# SLC9A3R2 (SLC9A3R2 protein) in Homo sapiens

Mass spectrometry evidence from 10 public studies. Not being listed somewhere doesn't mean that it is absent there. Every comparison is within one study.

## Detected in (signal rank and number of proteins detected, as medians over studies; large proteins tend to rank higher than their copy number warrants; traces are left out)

* craniopharyngioma; rank 2000 of 5300 (1 study)
* brain microvascular endothelial cells; rank 2200 of 4900 (3 studies, 1900 to 3000)
* coronary artery smooth muscle cells; rank 2200 of 3600 (2 studies, 2100 to 2300)
* K562 cells; rank 4000 of 8100 (1 study)
* NALM-6 cells; rank 5000 of 8100 (1 study)

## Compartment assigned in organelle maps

* mitochondrion; NCI-H1975 cells

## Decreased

* GPX1 shRNA knockdown vs non-targeting control shRNA, in human T-5H-FC#1 myxoid liposarcoma model cells transduced with lentiviral shRNA, grown as adherent monolayer cultures: 1.8x (n=3)

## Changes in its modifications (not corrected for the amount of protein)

* S20 phosphorylation (H3BN50): 500 nM HSND80 (4 h) vs DMSO, in human MDA-MB-231 breast cancer cells: 3.2x lower (n=4)
* S20 phosphorylation (H3BN50): 500 nM HSND80 (24 h) vs DMSO, in human MDA-MB-231 breast cancer cells: 3.1x lower (n=4)